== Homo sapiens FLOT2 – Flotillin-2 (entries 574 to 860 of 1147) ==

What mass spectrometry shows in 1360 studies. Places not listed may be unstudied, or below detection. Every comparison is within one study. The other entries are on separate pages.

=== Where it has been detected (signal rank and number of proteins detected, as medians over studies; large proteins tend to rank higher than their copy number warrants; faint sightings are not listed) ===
* 22Rv1 cells  rank 1800 of 5100 (9 studies, middle half 1100 to 2400)
* macrophages  rank 1600 of 3600 (2 studies, 1300 to 1800)
* double-positive cells  rank 2000 of 5800 (1 study)
* primary hepatocytes  rank 1900 of 5400 (2 studies, 1400 to 2400)
* LNCaP-abl cells  rank 1100 of 1900 (1 study)
* cytotrophoblast progenitor cells  rank 1400 of 2900 (1 study)
* PSN1 cells  rank 2500 of 8900 (1 study)
* H226 cells  rank 1500 of 3100 (1 study)
* PeTa cells  rank 1600 of 3700 (1 study)
* KBM-7 cells  rank 2300 of 7500 (1 study)
* NUGC cells  rank 1200 of 2200 (1 study)
* A-498 cells  rank 1900 of 5300 (2 studies, 1900 to 2000)
* Huh-7 Lunet cells  rank 1400 of 2700 (1 study)
* iPSC-derived midbrain dopaminergic neurons  rank 2200 of 6800 (2 studies, 1800 to 2500)
* colon mucosa  rank 1600 of 3700 (4 studies, 1400 to 1900)
* osteosarcoma cells  rank 2200 of 7100 (1 study)
* HUVEC-CS cells  rank 2000 of 5900 (1 study)
* colon submucosa/wall  rank 1500 of 3000 (1 study)
* A375R cells  rank 2000 of 5600 (1 study)
* NCI-H1975 cells  rank 2000 of 5500 (2 studies)
* RPE1 cells  rank 1800 of 4600 (3 studies, 860 to 1900)
* HL-60 cells  rank 2000 of 5500 (4 studies, 1300 to 3500)
* MO3.13 cells  rank 1300 of 2400 (2 studies, 1100 to 1500)
* KM12C cells  rank 2300 of 6800 (1 study)
* umbilical cord blood  rank 1300 of 2200 (1 study)
* WM239A cells  rank 2300 of 7200 (1 study)
* HGEK-16 gingival keratinocytes (Homo sapiens with Aggregatibacter actinomycetemcomitans)  rank 1600 of 3300 (1 study)
* regulatory T cells  rank 1500 of 3100 (1 study)
* intrahepatic cholangiocarcinoma cell lines  rank 1400 of 2700 (1 study)
* HSC-6 cells  rank 1600 of 3200 (1 study)
* Huh7 xenograft tumor (Homo sapiens with Mus musculus)  rank 1800 of 4400 (1 study)
* LN-18 cells  rank 1300 of 2300 (1 study)
* surgical drain fluid  rank 1100 of 1700 (1 study)
* MKN cells  rank 1300 of 2200 (1 study)
* skin fibroblasts  rank 1800 of 4100 (9 studies, middle half 1300 to 1900)
* DKFZ-BT40 cells  rank 2100 of 5600 (1 study)
* HepAD38 cells  rank 1900 of 4400 (1 study)
* HPNE cells  rank 2000 of 4900 (1 study)
* internal thoracic artery endothelial cells  rank 1500 of 3000 (1 study)
* jejunal enteroids  rank 2300 of 6700 (1 study)
* ACHN cells  rank 1700 of 3400 (1 study)
* EA.hy926 cells  rank 2500 of 7900 (2 studies, 1400 to 3600)
* BLM cells  rank 2500 of 7700 (1 study)
* HFE cells  rank 1200 of 1700 (1 study)
* DU145 cells  rank 2200 of 6200 (2 studies, 1600 to 2900)
* hepatocyte spheroids  rank 1600 of 3200 (3 studies, 1300 to 1900)
* right atrial appendage  rank 1800 of 3900 (1 study)
* neurons  rank 2200 of 5800 (1 study)
* MelJuSo cells  rank 2000 of 5000 (2 studies, 1700 to 2300)
* UMRC-2 cells  rank 1400 of 2400 (1 study)
* T cells  rank 1800 of 3900 (6 studies, 1000 to 2700)
* air-liquid interface bronchial epithelial cultures (Homo sapiens with Rhinovirus C)  rank 1300 of 1900 (1 study)
* monocyte-derived mature dendritic cells (Homo sapiens with Human alphaherpesvirus 2)  rank 1800 of 3900 (1 study)
* SK-HEP-1 cells  rank 1700 of 3600 (1 study)
* esophageal epithelium  rank 1400 of 2500 (1 study)
* trophectoderm-like cells  rank 2700 of 8600 (1 study)
* articular chondrocytes  rank 2500 of 7200 (1 study)
* SCaBER cells  rank 2100 of 5400 (1 study)
* OV81.2 cells  rank 2500 of 7200 (1 study)
* T47D cells  rank 2200 of 5600 (5 studies, 1100 to 2800)
* meningioma  rank 1400 of 2100 (1 study)
* OCI cells  rank 1600 of 2900 (1 study)
* choroid plexus organoids  rank 2300 of 6300 (1 study)
* ChiPS4 cells  rank 1800 of 3900 (1 study)
* SUIT-2 cells  rank 1400 of 2300 (2 studies, 1400 to 1500)
* NLF cells  rank 1800 of 3600 (1 study)
* dermis  rank 1500 of 2500 (2 studies, 1400 to 1500)
* BT-474 cells  rank 2300 of 5800 (4 studies, 860 to 3000)
* medulla oblongata  rank 1600 of 2900 (1 study)
* epidermal keratinocytes  rank 1800 of 3400 (2 studies, 1500 to 2000)
* U2OS cells  rank 2200 of 5200 (18 studies, middle half 1200 to 2400)
* HT-1080 cells  rank 2500 of 6600 (4 studies, 1900 to 2600)
* OMM2.3 cells  rank 1700 of 3300 (1 study)
* MFM223 and MDA-MB-231 cells  rank 2500 of 6900 (1 study)
* EOL-1 cells  rank 2300 of 5900 (1 study)
* triple-negative breast cancer cells  rank 1400 of 2300 (1 study)
* HGEK-16 gingival keratinocytes (Homo sapiens with Aggregatibacter aphrophilus with Aggregatibacter actinomycetemcomitans)  rank 1800 of 3300 (1 study)
* LN-229 cells  rank 1600 of 2900 (1 study)
* cancer cell lines  rank 2600 of 6900 (2 studies, 940 to 4200)
* A375 cells  rank 2400 of 6000 (12 studies, middle half 1500 to 3100)
* OECM-1 cells  rank 2500 of 6700 (1 study)
* SK-MEL-2 cells  rank 2500 of 6600 (1 study)
* urine  rank 1400 of 2000 (3 studies, 520 to 1500)
* HPAF-II cells  rank 2200 of 4900 (1 study)
* stem cell-derived cardiomyocyte aggregates  rank 2000 of 4000 (1 study)
* PC-3 cells  rank 2600 of 6600 (8 studies, middle half 2100 to 3100)
* A2780 cells  rank 2700 of 7300 (3 studies, 2100 to 4100)
* pancreatic islets  rank 2100 of 4700 (3 studies, 1100 to 2300)
* SU-DIPGXIII cells  rank 1600 of 2600 (1 study)
* diffuse intrinsic pontine glioma cells  rank 1600 of 2600 (1 study)
* MV4-11 cells  rank 2600 of 6700 (5 studies, 2300 to 4300)
* ascending colon  rank 1500 of 2300 (1 study)
* UPMD2 cells  rank 1800 of 3200 (1 study)
* AC16 cells  rank 2600 of 6500 (2 studies, 2000 to 3200)
* THP-1 macrophages  rank 2300 of 5200 (6 studies, 1400 to 3200)
* lymphoma cell lines  rank 3100 of 9100 (1 study)
* HFF cells infected with parasites (Toxoplasma gondii with Homo sapiens)  rank 2000 of 4000 (1 study)
* SK-N-SH cells (Homo sapiens with Severe acute respiratory syndrome coronavirus 2)  rank 2200 of 4600 (1 study)
* C-28/I2 cells  rank 2000 of 3800 (1 study)
* OPM-2 cells  rank 2900 of 8100 (1 study)
* 2102Ep cells  rank 1800 of 3200 (1 study)
* HGEK-16 gingival keratinocytes (Homo sapiens with Aggregatibacter aphrophilus)  rank 1900 of 3300 (1 study)
* Ishikawa cells  rank 2400 of 5400 (2 studies, 2000 to 2700)
* Caki-1 cells  rank 1900 of 3400 (1 study)
* keratinocytes  rank 2100 of 4200 (5 studies, 580 to 2700)
* hematopoietic stem cells  rank 1900 of 3500 (1 study)
* BxPC-3 cells  rank 1900 of 3400 (2 studies)
* KM12 cells  rank 2400 of 5500 (2 studies, 2100 to 2800)
* HGEK-16 gingival keratinocytes  rank 1800 of 3100 (1 study)
* LPS141 cells  rank 2700 of 6600 (1 study)
* Panc-1 cells  rank 2700 of 6600 (5 studies, 1900 to 3200)
* thymus  rank 1800 of 3100 (1 study)
* OMM2.5 cells  rank 1900 of 3400 (1 study)
* KM12SM cells  rank 2700 of 6700 (1 study)
* SK-MEL-239 cells  rank 2300 of 4700 (1 study)
* AC16 cells (Homo sapiens with Severe acute respiratory syndrome coronavirus 2)  rank 2200 of 4400 (1 study)
* SCC13 cells  rank 2200 of 4400 (1 study)
* pluripotent stem cells  rank 2500 of 5600 (1 study)
* CuFi-5 cells  rank 2000 of 3700 (1 study)
* NCI-H2030 cells  rank 2500 of 5600 (2 studies, 2300 to 2700)
* limbal epithelial stem cells  rank 2200 of 4100 (1 study)
* WaGa cells (Homo sapiens with Merkel cell polyomavirus)  rank 2200 of 4200 (1 study)
* melanoma tumor  rank 1800 of 2700 (1 study)
* PLB-985 cells  rank 2600 of 5900 (1 study)
* HEK293 Flp-In cells  rank 3200 of 8400 (1 study)
* BeWo b30 cells  rank 2200 of 4000 (1 study)
* N/TERT keratinocytes  rank 2400 of 4700 (1 study)
* NIH:OVCAR-3 cells  rank 2500 of 4900 (1 study)
* KMS-34 cells  rank 2400 of 4700 (1 study)
* SCC-25 cells  rank 2000 of 3300 (1 study)
* mature monocyte-derived dendritic cells (Homo sapiens with human herpesvirus 2)  rank 2200 of 3800 (1 study)
* adipose-derived stem cells  rank 2000 of 3100 (1 study)
* cortical plate  rank 1800 of 2600 (1 study)
* imBMEP-A cells  rank 2100 of 3500 (1 study)
* Flp-In 293 cells  rank 3100 of 7700 (1 study)
* SK-MEL-147 cells  rank 3200 of 8000 (1 study)
* LOUCY cells  rank 2200 of 3600 (1 study)
* ME-1 cells  rank 2700 of 5800 (1 study)
* H4 neuroglioma cells  rank 2100 of 3500 (1 study)
* TEX cells  rank 3000 of 6800 (1 study)
* OCI-AML5 cells  rank 2800 of 5900 (1 study)
* intestinal organoid monolayers (Homo sapiens with microbial community)  rank 2900 of 6300 (1 study)
* LP-1 cells  rank 3300 of 8100 (1 study)
* GAMG cells  rank 3100 of 7000 (2 studies, 2400 to 3800)
* THP-1 cells (Homo sapiens with Semliki Forest virus)  rank 2600 of 4900 (1 study)
* spleen  rank 2100 of 3200 (1 study)
* AGS cells  rank 2700 of 5300 (3 studies, 2400 to 3400)
* HCT116 cells  rank 3000 of 6300 (21 studies, middle half 2700 to 3700)
* bronchial epithelial cells  rank 2600 of 4600 (2 studies, 2000 to 3100)
* bone marrow stromal stem cells  rank 2300 of 3700 (1 study)
* jejunal mucosa  rank 3100 of 6400 (1 study)
* HBEC3-KT cells  rank 2600 of 4600 (1 study)
* bone marrow mesenchymal progenitor cells  rank 2300 of 3500 (1 study)
* GP2d cells  rank 3000 of 6200 (1 study)
* MUTZ-3 cells  rank 2500 of 4200 (1 study)
* AsPC-1 cells  rank 3200 of 6700 (1 study)
* H1299 cells  rank 3400 of 7500 (2 studies, 3200 to 3500)
* A431/CCKBR cells  rank 2300 of 3500 (1 study)
* IGROV1 cells  rank 2800 of 5200 (1 study)
* Jurkat cells  rank 3200 of 6700 (12 studies, middle half 2700 to 3600)
* testis  rank 3000 of 5700 (1 study)
* SK-N-BE(2)-C cells  rank 2700 of 4700 (1 study)
* NCI-H1650 cells  rank 2300 of 3300 (1 study)
* lymphoblastoid cells  rank 2400 of 3600 (2 studies, 1800 to 3000)
* Kasumi-1 cells  rank 3100 of 5900 (1 study)
* epidermis of skin equivalent  rank 2500 of 3700 (1 study)
* jejunal enterocytes  rank 3200 of 6200 (1 study)
* mature monocyte-derived dendritic cells  rank 2600 of 3800 (1 study)
* stem cell-derived islets  rank 2900 of 4700 (1 study)
* mature monocyte-derived dendritic cells (Homo sapiens with human herpesvirus 1)  rank 2600 of 3800 (1 study)
* monocyte-derived mature dendritic cells (Homo sapiens with Human alphaherpesvirus 1)  rank 2700 of 3900 (1 study)
* MOLT-4 cells  rank 3400 of 6100 (1 study)
* intracellular in epithelial cells (Pseudomonas aeruginosa with Homo sapiens)  rank 2800 of 4200 (1 study)
* bronchial epithelial cells (Homo sapiens with Severe acute respiratory syndrome-related coronavirus)  rank 3200 of 5400 (1 study)
* bronchial epithelial cells (Homo sapiens with Severe acute respiratory syndrome coronavirus 2)  rank 3200 of 5400 (1 study)
* oral squamous cell carcinoma  rank 3000 of 4600 (1 study)
* 143B cells  rank 3000 of 4500 (1 study)
* ES-2 cells  rank 3100 of 4800 (1 study)
* HK-2 cells (Homo sapiens with Severe acute respiratory syndrome coronavirus 2)  rank 2900 of 4300 (1 study)
* SaOS-2 cells  rank 3300 of 5400 (2 studies, 1800 to 4800)
* EBC-1 cells  rank 3900 of 7100 (1 study)
* Merkel cell carcinoma xenograft tumor (Homo sapiens with Mus musculus)  rank 4800 of 11000 (1 study)
* lung microvascular endothelial cells  rank 3200 of 4600 (1 study)
* KG-1a cells  rank 3800 of 6000 (1 study)

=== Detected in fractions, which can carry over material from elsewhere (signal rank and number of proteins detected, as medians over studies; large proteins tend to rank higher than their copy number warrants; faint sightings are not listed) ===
* K562 cells, lysosomal insoluble fraction  rank 1 of 3600 (1 study)
* HEK293T cells, lysosomes  rank 4 of 2700 (1 study)
* K562 cells, lysosomes  rank 32 of 3700 (1 study)
* lung adenocarcinoma cell lines, membranes  rank 29 of 2200 (1 study)
* SH-SY5Y cells, plasma membrane  rank 53 of 4600 (1 study)
* A549 cells, late endosomes (Homo sapiens with Influenza A virus)  rank 75 of 7200 (1 study)
* neuroblastoma xenograft, plasma membrane  rank 58 of 4300 (1 study)
* angular gyrus, sarkosyl-insoluble fraction  rank 86 of 7500 (1 study)
* NBL-S cells, plasma membrane  rank 72 of 4800 (1 study)
* cingulate gyrus, sarkosyl-insoluble fraction  rank 37 of 1100 (1 study)
* RPE-1 cells, cell-derived extracellular matrix  rank 40 of 1200 (1 study)
* red blood cells, membranes  rank 33 of 770 (2 studies, 20 to 46)
* Ewing sarcoma xenograft tumors, plasma membrane (Homo sapiens with Mus musculus)  rank 53 of 1800 (1 study)
* T24 cells, extracellular matrix  rank 37 of 880 (1 study)
* K562 cells, SMA-resistant membranes  rank 38 of 710 (1 study)
* MDA-MB-231 cells, perchloric acid-soluble fraction  rank 35 of 540 (1 study)
* A549 cells, early endosomes (Homo sapiens with Influenza A virus)  rank 140 of 7400 (1 study)
* foreskin fibroblasts, nucleus  rank 120 of 4500 (1 study)
* IMR-90 cells, lysosomes  rank 66 of 1300 (1 study)
* NB-EBC1 cells, plasma membrane  rank 140 of 5000 (1 study)
* lens, urea-insoluble fraction  rank 42 of 400 (1 study)
* NGP cells, plasma membrane  rank 160 of 5500 (1 study)
* red blood cells, membrane vesicles  rank 46 of 410 (1 study)
* HepG2 cells, mitochondria  rank 100 of 1700 (1 study)
* rhabdomyosarcoma cells, membranes  rank 160 of 4500 (1 study)
* metastatic melanoma tissue, extracellular vesicles  rank 190 of 6000 (1 study)
* aortic valve, extracellular vesicles  rank 76 of 900 (1 study)
* SK-N-BE(2)-C cells, plasma membrane  rank 180 of 4900 (1 study)
* K562 cells, mitochondria  rank 160 of 3100 (1 study)
* ARPE-19 cells, early endosomes  rank 140 of 2600 (1 study)
* NLF cells, plasma membrane  rank 190 of 4300 (1 study)
* NCI-H358 tumoroids, extracellular matrix extract  rank 150 of 2500 (1 study)
* LAPC-4 cells, extracellular vesicles  rank 260 of 5600 (1 study)
* K562 cells, extracellular vesicles  rank 150 of 1700 (2 studies, 59 to 240)
* SK-N-AS cells, plasma membrane  rank 240 of 4400 (1 study)
* Kelly cells, plasma membrane  rank 210 of 3400 (1 study)
* carotid atherosclerotic plaque, extracellular vesicles  rank 120 of 980 (2 studies, 97 to 130)
* coronary artery endothelial cells, nucleus  rank 120 of 1200 (1 study)
* Jurkat cells, SMA-resistant membranes  rank 140 of 1500 (1 study)
* ARPE-19 cells, late endosomes  rank 180 of 2400 (1 study)
* MRC-5 cells, membranes  rank 200 of 2800 (1 study)
* PANC-1 cells, extracellular vesicles  rank 190 of 2500 (1 study)
* retinal pigment epithelium, mitochondria-enriched fraction  rank 250 of 4100 (1 study)
* RPE1 cells, chromatin  rank 270 of 4600 (1 study)
* cerebrospinal fluid, extracellular vesicles  rank 88 of 470 (1 study)
* dermal fibroblasts, extracellular matrix  rank 150 of 1400 (1 study)
* SH-SY5Y cells, mitochondria  rank 220 of 3000 (1 study)
* iPSC-derived cardiac fibroblast matrix, decellularized extracellular matrix  rank 310 of 5700 (1 study)
* HEK293 cells, exported nanoparticle-condensate complexes  rank 210 of 2500 (1 study)
* cerebral cortex, synaptoneurosomes  rank 310 of 5400 (1 study)
* K562 cells, mitochondria insoluble fraction  rank 220 of 2700 (1 study)
* glioblastoma cells, mitochondria-associated membranes  rank 380 of 7500 (1 study)
* Huh7 cells, nucleus  rank 290 of 4200 (1 study)
* hemodialysis filter membrane eluate, eluate  rank 140 of 1000 (1 study)
* lung fibroblasts, extracellular matrix  rank 130 of 850 (1 study)
* HEK293T cells, extracellular vesicles  rank 220 of 2300 (4 studies, 160 to 270)
* myoblasts, membranes  rank 250 of 3000 (1 study)
* frontal cortex, sarkosyl-insoluble fraction  rank 210 of 2100 (1 study)
* HEK293F cells, microsomes  rank 280 of 3500 (1 study)
* SHEP21N cells, membranes  rank 280 of 3200 (1 study)
* MT-2 cells, extracellular vesicles (Homo sapiens with human T-lymphotropic virus 1)  rank 120 of 570 (1 study)
* urine, extracellular vesicles  rank 200 of 1500 (3 studies, 190 to 500)
* brain, sarkosyl-insoluble fraction  rank 260 of 2500 (1 study)
* brain, extracellular vesicles  rank 260 of 2400 (2 studies, 170 to 350)
* PC-3 cells, extracellular vesicles  rank 140 of 670 (1 study)
* prefrontal cortex, large extracellular vesicles  rank 170 of 1100 (1 study)
* stromal vascular fraction, extracellular vesicles  rank 110 of 390 (1 study)
* iPSC-derived astrocytes, extracellular vesicles (Homo sapiens with JC polyomavirus)  rank 330 of 3600 (1 study)
* IMR-5 cells, plasma membrane  rank 370 of 4500 (1 study)
* MDA-MB-231 cells, extracellular vesicles  rank 200 of 1200 (3 studies, 180 to 390)
* MDA-MB-231 cells, nucleus  rank 390 of 4600 (1 study)
* COLO 205 cells, extracellular vesicles  rank 260 of 2100 (1 study)
* brain white matter, myelin  rank 410 of 4600 (1 study)
* cerebral cortex, microvessels  rank 470 of 6100 (1 study)
* blood plasma, extracellular vesicles  rank 230 of 1500 (3 studies, 210 to 260)
* Caco-2 cells, extracellular vesicles  rank 250 of 1700 (1 study)
* adipocytes, extracellular vesicles  rank 190 of 920 (1 study)
* cerebral cortex, insoluble fraction  rank 210 of 1200 (1 study)
* IMR-90 cells, insoluble fraction  rank 540 of 7300 (1 study)
* C91/PL cells, virions (Homo sapiens with Human T-lymphotropic virus 1)  rank 290 of 2100 (1 study)
* fibroblasts, organelles  rank 520 of 6700 (1 study)
* appendix, lysosome-enriched fraction  rank 300 of 2100 (1 study)
* fibroblasts, organelles (Homo sapiens with Murine respirovirus)  rank 530 of 6700 (1 study)
* kidney tubulointerstitium, cellular fraction  rank 290 of 2000 (1 study)
* glomerulus, cellular fraction  rank 310 of 2300 (1 study)
* DOK cells, migrasomes  rank 310 of 2300 (1 study)
* 786-O cells, extracellular vesicles  rank 170 of 690 (1 study)
* myeloma cell lines, cell surface  rank 190 of 850 (1 study)
* MOLM-14 cells, extracellular vesicles  rank 350 of 2800 (1 study)
* HEK293 cells, polysome fractions 11-20  rank 320 of 2300 (1 study)
* HEK293 cells, polysome fractions 9-10  rank 360 of 2900 (1 study)
* placenta, extracellular matrix  rank 220 of 1100 (1 study)
* iPSC-derived astrocytes, extracellular vesicles  rank 410 of 3600 (1 study)
* natural killer cells, extracellular vesicles  rank 180 of 700 (1 study)
* Caco-2 cells, membranes  rank 360 of 2600 (1 study)
* Huh7 cells, cytoplasm  rank 540 of 5700 (1 study)
* UM-UC-3 cells, extracellular matrix  rank 180 of 650 (1 study)
* HEK293 cells, mitochondria  rank 420 of 3400 (5 studies, 140 to 600)
* white matter, extracellular vesicles  rank 430 of 3500 (1 study)
* ARPE-19 cells, extracellular vesicles  rank 320 of 1700 (1 study)
* middle frontal gyrus, membranes  rank 320 of 1700 (1 study)
* omentum, extracellular matrix  rank 210 of 730 (1 study)
* BEL-1 cells, cell surface  rank 390 of 2300 (1 study)